# Rhodotorula toruloides RHTO_01304, Eukaryotic translation initiation factor 3 subunit F

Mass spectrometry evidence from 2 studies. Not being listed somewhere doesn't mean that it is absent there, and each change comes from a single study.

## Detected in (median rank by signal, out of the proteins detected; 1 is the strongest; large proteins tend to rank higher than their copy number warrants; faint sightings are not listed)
cultured cells [no. 550 of 3000 (2 studies, 470 to 640)]

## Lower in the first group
120 h stationary phase vs 48 h exponential phase — Rhodotorula toruloides cells grown on xylose in batch bioreactors — 2.7× (n=3)
168 h late stationary phase vs 48 h exponential phase — Rhodotorula toruloides cells grown on xylose in batch bioreactors — 2.6× (n=3)